== HYPK_UBA domain-containing protein (HYPK), Gallus gallus ==

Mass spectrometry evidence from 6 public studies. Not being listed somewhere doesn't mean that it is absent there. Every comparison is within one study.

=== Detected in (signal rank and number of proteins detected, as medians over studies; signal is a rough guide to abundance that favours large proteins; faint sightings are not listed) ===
midbrain — no. 1300 of 5800 (1 study)
DT40 cells — no. 2100 of 6100 (1 study)
embryonic fibroblasts — no. 1600 of 2300 (1 study)
brain — no. 3200 of 6300 (1 study)

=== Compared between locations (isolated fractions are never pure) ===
migrasomes (collagen) vs cell body — Gallus gallus embryo cells — 2.3× lower (n=3)

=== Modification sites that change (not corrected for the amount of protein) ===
S38 phosphorylation (E1BWS9): 4 h incubation at 37.8 °C vs diapause — chicken embryos (blastoderm) — 1.5× lower (n=3)